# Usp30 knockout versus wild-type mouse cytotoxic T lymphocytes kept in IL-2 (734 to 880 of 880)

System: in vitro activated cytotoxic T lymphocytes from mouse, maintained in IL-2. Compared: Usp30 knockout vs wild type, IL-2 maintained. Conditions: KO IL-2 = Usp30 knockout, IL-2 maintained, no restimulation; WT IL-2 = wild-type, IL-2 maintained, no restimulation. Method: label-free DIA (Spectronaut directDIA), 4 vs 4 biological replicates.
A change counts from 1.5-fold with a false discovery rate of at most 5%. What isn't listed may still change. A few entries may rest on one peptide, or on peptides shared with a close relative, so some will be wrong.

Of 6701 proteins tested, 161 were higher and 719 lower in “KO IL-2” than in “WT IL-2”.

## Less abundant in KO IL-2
gene_name,accession,protein,fold,consistent_replicates,q
F2r,P30558,Proteinase-activated receptor 1,1.9-fold,4/4,0.004
Anxa1,P10107,Annexin A1,1.9-fold,4/4,0.0002
Lrrc32,G3XA59,Transforming growth factor beta activator LRRC32,1.9-fold,4/4,0.01
Appl2,Q8K3G9,DCC-interacting protein 13-beta,1.9-fold,4/4,0.02
Fdps,Q920E5,Farnesyl pyrophosphate synthase,1.9-fold,4/4,5e-05
Herpud1,Q9JJK5,Homocysteine-responsive endoplasmic reticulum-resident ubiquitin-like domain member 1 protein,1.9-fold,4/4,0.002
Hk2,O08528,Hexokinase-2,1.9-fold,4/4,0.0002
Jak3,Q62137,Tyrosine-protein kinase JAK3,1.9-fold,4/4,4e-05
Mrpl57,Q9CQF8,Large ribosomal subunit protein mL63,1.9-fold,4/4,0.04
Lss,Q8BLN5,Lanosterol synthase,1.9-fold,4/4,0.0009
Klhl25,Q8R2P1,Kelch-like protein 25,1.9-fold,4/4,0.0009
Aco1,P28271,Cytoplasmic aconitate hydratase,1.8-fold,4/4,1e-05
Hemk1,Q921L7,MTRF1L release factor glutamine methyltransferase,1.8-fold,4/4,0.008
Egln1,Q91YE3,Egl nine homolog 1,1.8-fold,4/4,2e-05
Pam16,Q9CQV1,Mitochondrial import inner membrane translocase subunit TIM16,1.8-fold,4/4,8e-05
Isg20,Q9JL16,Interferon-stimulated gene 20 kDa protein,1.8-fold,4/4,2e-05
Slc16a3,P57787,Monocarboxylate transporter 4,1.8-fold,4/4,2e-05
Ifitm2,Q99J93,Interferon-induced transmembrane protein 2,1.8-fold,4/4,0.001
Fh,P97807,"Fumarate hydratase, mitochondrial",1.8-fold,4/4,1e-05
Hadha,Q8BMS1,"Trifunctional enzyme subunit alpha, mitochondrial",1.8-fold,4/4,2e-05
Enah,Q03173,Protein enabled homolog,1.8-fold,4/4,0.01
Mrps14,Q9CR88,Small ribosomal subunit protein uS14m,1.8-fold,4/4,0.009
Cul3,Q9JLV5,Cullin-3,1.8-fold,4/4,0.02
Mecr,Q9DCS3,"Enoyl-[acyl-carrier-protein] reductase, mitochondrial",1.8-fold,4/4,0.04
Stard4,Q99JV5,StAR-related lipid transfer protein 4,1.8-fold,4/4,0.001
TMEM229B,Q8BFQ2,Transmembrane protein 229B,1.8-fold,3/3,0.008
Dpp8,Q80YA7,Dipeptidyl peptidase 8,1.8-fold,4/4,0.002
Cd244,Q07763,Natural killer cell receptor 2B4,1.8-fold,4/4,0.01
Timm17a,Q9Z0V8,Mitochondrial import inner membrane translocase subunit Tim17-A,1.8-fold,4/4,0.006
Glrx5,Q80Y14,"Glutaredoxin-related protein 5, mitochondrial",1.8-fold,4/4,0.01
Acaa1a,Q921H8,"3-ketoacyl-CoA thiolase A, peroxisomal",1.8-fold,4/4,1e-05
Rnf13,O54965,E3 ubiquitin-protein ligase RNF13,1.8-fold,4/4,0.009
Scp2,P32020,Sterol carrier protein 2,1.7-fold,4/4,3e-05
Prelid1,Q8R107,"PRELI domain-containing protein 1, mitochondrial",1.7-fold,3/3,0.03
Pwwp3a,Q6DID5,PWWP domain-containing DNA repair factor 3A,1.7-fold,4/4,0.01
Acat2,Q8CAY6,"Acetyl-CoA acetyltransferase, cytosolic",1.7-fold,4/4,5e-05
Vwa8,Q8CC88,von Willebrand factor A domain-containing protein 8,1.7-fold,4/4,0.006
Ldb1,P70662,LIM domain-binding protein 1,1.7-fold,4/4,0.001
Dhx32,Q8BZS9,Putative pre-mRNA-splicing factor ATP-dependent RNA helicase DHX32,1.7-fold,4/4,0.009
Btd,Q8CIF4,Biotinidase,1.7-fold,4/4,0.02
Lpcat4,Q6NVG1,Lysophospholipid acyltransferase LPCAT4,1.7-fold,4/4,0.0002
Leprotl1,Q9CQ74,Leptin receptor overlapping transcript-like 1,1.7-fold,4/4,0.03
Rtel1,Q0VGM9,Regulator of telomere elongation helicase 1,1.7-fold,4/4,0.01
Pex14,Q9R0A0,Peroxisomal membrane protein PEX14,1.7-fold,4/4,0.0001
Ak3,Q9WTP7,"GTP:AMP phosphotransferase AK3, mitochondrial",1.7-fold,4/4,0.04
Idi1,P58044,Isopentenyl-diphosphate Delta-isomerase 1,1.7-fold,4/4,4e-06
Prkx,Q922R0,cAMP-dependent protein kinase catalytic subunit PRKX,1.7-fold,4/4,0.01
Kctd17,E0CYQ0,Potassium channel tetramerisation domain containing 17,1.7-fold,4/4,0.007
Bnip3,O55003,BCL2/adenovirus E1B 19 kDa protein-interacting protein 3,1.7-fold,4/4,0.05
Kctd5,Q8VC57,BTB/POZ domain-containing protein KCTD5,1.7-fold,4/4,0.0007
Lgals3,P16110,Galectin-3,1.7-fold,4/4,0.002
Acbd5,Q5XG73,Acyl-CoA-binding domain-containing protein 5,1.7-fold,4/4,0.05
Snx4,Q91YJ2,Sorting nexin-4,1.7-fold,4/4,0.01
Ttyh3,Q6P5F7,Protein tweety homolog 3,1.7-fold,4/4,0.05
Sfr1,Q8BP27,Swi5-dependent recombination DNA repair protein 1 homolog,1.7-fold,4/4,0.0001
Acsl3,Q9CZW4,Fatty acid CoA ligase Acsl3,1.7-fold,4/4,0.005
Zzef1,Q5SSH7,Zinc finger ZZ-type and EF-hand domain-containing protein 1,1.7-fold,4/4,0.0002
Jaml,Q80UL9,Junctional adhesion molecule-like,1.7-fold,4/4,0.0005
Gk,Q64516,Glycerol kinase,1.7-fold,4/4,0.002
Eeig1,Q78T81,Early estrogen-induced gene 1 protein,1.7-fold,4/4,0.05
Dusp3,Q9D7X3,Dual specificity protein phosphatase 3,1.7-fold,4/4,0.009
Ssna1,Q9JJ94,Microtubule nucleation factor SSNA1,1.7-fold,4/4,0.007
Mpc2,Q9D023,Mitochondrial pyruvate carrier 2,1.7-fold,4/4,0.003
Glul,P15105,Glutamine synthetase,1.7-fold,4/4,0.006
Myadm,O35682,Myeloid-associated differentiation marker,1.7-fold,4/4,0.02
Msmo1,Q9CRA4,Methylsterol monooxygenase 1,1.7-fold,4/4,0.02
Klhl6,Q6V595,Kelch-like protein 6,1.7-fold,4/4,0.02
Haspin,Q9Z0R0,Serine/threonine-protein kinase haspin,1.7-fold,4/4,0.02
Klhl9,Q6ZPT1,Kelch-like protein 9,1.7-fold,4/4,0.02
Bsg,P18572,Basigin,1.6-fold,4/4,0.0001
Anxa2,P07356,Annexin A2,1.6-fold,4/4,0.0005
Fndc3a,Q8BX90,Fibronectin type-III domain-containing protein 3A,1.6-fold,4/4,0.007
Dbi,P31786,Acyl-CoA-binding protein,1.6-fold,4/4,0.001
Kdm4b,Q91VY5,Lysine-specific demethylase 4B,1.6-fold,4/4,0.001
Dapk2,Q8VDF3,Death-associated protein kinase 2,1.6-fold,4/4,0.02
Map1lc3b,Q9CQV6,Microtubule-associated protein 1 light chain 3 beta,1.6-fold,4/4,0.0005
Spc25,Q3UA16,Kinetochore protein Spc25,1.6-fold,4/4,0.03
Ppa2,Q91VM9,"Inorganic pyrophosphatase 2, mitochondrial",1.6-fold,4/4,0.0002
Sts,P50427,Steryl-sulfatase,1.6-fold,4/4,0.004
Pgk2,P09041,Phosphoglycerate kinase 2,1.6-fold,4/4,0.02
Pcbd2,Q9CZL5,Pterin-4-alpha-carbinolamine dehydratase 2,1.6-fold,4/4,0.0008
Cyba,Q61462,Cytochrome b-245 light chain,1.6-fold,4/4,0.005
Rcbtb2,Q99LJ7,RCC1 and BTB domain-containing protein 2,1.6-fold,4/4,0.004
Mmut,P16332,"Methylmalonyl-CoA mutase, mitochondrial",1.6-fold,4/4,0.005
Tfb1m,Q8JZM0,"Dimethyladenosine transferase 1, mitochondrial",1.6-fold,4/4,0.002
Ndrg1,Q62433,Protein NDRG1,1.6-fold,4/4,0.004
Gstp2,P46425,Glutathione S-transferase P 2,1.6-fold,4/4,0.01
Sdcbp,O08992,Syntenin-1,1.6-fold,4/4,0.0008
Lpcat1,Q3TFD2,Lysophosphatidylcholine acyltransferase 1,1.6-fold,4/4,0.0004
Minpp1,Q9Z2L6,Multiple inositol polyphosphate phosphatase 1,1.6-fold,4/4,0.003
Lrrc8a,Q80WG5,Volume-regulated anion channel subunit LRRC8A,1.6-fold,4/4,0.0009
Ube2s,Q921J4,Ubiquitin-conjugating enzyme E2 S,1.6-fold,4/4,0.004
Fgl2,P12804,Fibroleukin,1.6-fold,4/4,0.02
Slc39a6,Q8C145,Zinc transporter ZIP6,1.6-fold,4/4,0.01
Ghitm,Q91VC9,Growth hormone-inducible transmembrane protein,1.6-fold,4/4,0.006
Ssbp3,Q9D032,Single-stranded DNA-binding protein 3,1.6-fold,4/4,0.001
Agl,F8VPN4,Glycogen debranching enzyme,1.6-fold,4/4,0.01
Cep55,Q8BT07,Centrosomal protein of 55 kDa,1.6-fold,4/4,0.04
Ppm1a,P49443,Protein phosphatase 1A,1.6-fold,4/4,0.006
Ndfip1,Q8R0W6,NEDD4 family-interacting protein 1,1.6-fold,4/4,0.05
Pip5k1c,O70161,Phosphatidylinositol 4-phosphate 5-kinase type-1 gamma,1.6-fold,4/4,0.03
Gzmb,P04187,"Granzyme B(G,H)",1.6-fold,4/4,0.001
Pole2,O54956,DNA polymerase epsilon subunit 2,1.6-fold,4/4,0.02
Q8WUR0,Q8WUR0,Protein C19orf12 homolog,1.6-fold,4/4,0.04
Nipsnap2,O55126,Protein NipSnap homolog 2,1.6-fold,4/4,0.004
Igf2r,Q07113,Cation-independent mannose-6-phosphate receptor,1.6-fold,4/4,0.005
Metap2,O08663,Methionine aminopeptidase 2,1.6-fold,4/4,0.001
Cip2a,Q8BWY9,Protein CIP2A,1.6-fold,4/4,0.002
Dot1l,Q6XZL8,"Histone-lysine N-methyltransferase, H3 lysine-79 specific",1.6-fold,4/4,0.04
Pclaf,Q9CQX4,PCNA-associated factor,1.6-fold,4/4,0.0004
Tomm70,Q9CZW5,Mitochondrial import receptor subunit TOM70,1.6-fold,4/4,0.0005
Tlk1,Q8C0V0,Serine/threonine-protein kinase tousled-like 1,1.6-fold,4/4,0.02
Lrr1,D3YY91,Leucine-rich repeat protein 1,1.6-fold,4/4,0.02
Degs1,O09005,Sphingolipid delta(4)-desaturase DES1,1.6-fold,4/4,0.002
Necap1,Q9CR95,Adaptin ear-binding coat-associated protein 1,1.6-fold,4/4,0.03
Gbe1,Q9D6Y9,"1,4-alpha-glucan-branching enzyme",1.6-fold,4/4,0.003
Cdk13,Q69ZA1,Cyclin-dependent kinase 13,1.6-fold,4/4,0.003
Hspa9,P38647,"Stress-70 protein, mitochondrial",1.6-fold,4/4,0.004
P4ha1,Q60715,Prolyl 4-hydroxylase subunit alpha-1,1.6-fold,4/4,0.01
Elp2,Q91WG4,Elongator complex protein 2,1.5-fold,4/4,0.006
Sdf4,Q61112,45 kDa calcium-binding protein,1.5-fold,4/4,0.0001
Rab27b,Q99P58,Ras-related protein Rab-27B,1.5-fold,4/4,0.04
Ech1,O35459,"Delta(3,5)-Delta(2,4)-dienoyl-CoA isomerase, mitochondrial",1.5-fold,4/4,0.002
Dhrsx,Q8VBZ0,Polyprenol dehydrogenase,1.5-fold,4/4,0.01
Got2,P05202,"Aspartate aminotransferase, mitochondrial",1.5-fold,4/4,0.02
Akr1c13,Q8VC28,Aldo-keto reductase family 1 member C13,1.5-fold,4/4,0.002
Ciao3,Q7TMW6,Cytosolic iron-sulfur assembly component 3,1.5-fold,4/4,0.005
Papss1,Q60967,Bifunctional 3'-phosphoadenosine 5'-phosphosulfate synthase 1,1.5-fold,4/4,0.02
S100a6,P14069,Protein S100-A6,1.5-fold,4/4,0.05
Fads1,Q920L1,Acyl-CoA (8-3)-desaturase,1.5-fold,4/4,0.01
Nudcd2,Q9CQ48,NudC domain-containing protein 2,1.5-fold,4/4,0.01
Sdhd,Q9CXV1,"Succinate dehydrogenase [ubiquinone] cytochrome b small subunit, mitochondrial",1.5-fold,4/4,0.05
Ddx31,Q6NZQ2,ATP-dependent DNA helicase DDX31,1.5-fold,4/4,0.01
Asf1b,Q9DAP7,Histone chaperone ASF1B,1.5-fold,4/4,0.0003
Kdm3a,Q6PCM1,Lysine-specific demethylase 3A,1.5-fold,4/4,0.0001
Ripk2,P58801,Receptor-interacting serine/threonine-protein kinase 2,1.5-fold,4/4,0.01
Ugcg,O88693,Ceramide glucosyltransferase,1.5-fold,4/4,0.04
Ltb4r,O88855,Leukotriene B4 receptor 1,1.5-fold,4/4,0.008
Ripk3,Q9QZL0,Receptor-interacting serine/threonine-protein kinase 3,1.5-fold,4/4,9e-05
Ppat,Q8CIH9,Amidophosphoribosyltransferase,1.5-fold,4/4,0.0003
Nsdhl,Q9R1J0,"Sterol-4-alpha-carboxylate 3-dehydrogenase, decarboxylating",1.5-fold,4/4,0.002
Dhcr7,O88455,7-dehydrocholesterol reductase,1.5-fold,4/4,0.0003
Zfand5,O88878,AN1-type zinc finger protein 5,1.5-fold,4/4,0.01
Rc3h1,Q4VGL6,Roquin-1,1.5-fold,4/4,0.04
Kpna2,P52293,Importin subunit alpha-1,1.5-fold,4/4,0.0004
Pfkfb3,A0A0A6YY64,"6-phosphofructo-2-kinase/fructose-2,6-biphosphatase 3",1.5-fold,4/4,0.0007
Cep43,Q66JX5,Centrosomal protein 43,1.5-fold,4/4,0.04